PLEOSDRAFT_1059932, Serine hydroxymethyltransferase in Pleurotus ostreatus

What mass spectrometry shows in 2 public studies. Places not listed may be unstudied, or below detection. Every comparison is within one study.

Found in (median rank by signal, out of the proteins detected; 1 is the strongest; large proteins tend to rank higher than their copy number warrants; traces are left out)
* cultured cells [no. 350 of 3500 (2 studies, 270 to 420)]

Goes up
* xylose only vs glucose only as carbon source [Pleurotus ostreatus mycelium grown in submerged culture]: 2.9-fold (n=2)
* 70% glucose/30% xylose vs glucose only as carbon source [Pleurotus ostreatus mycelium grown in submerged culture]: 1.5-fold (n=2)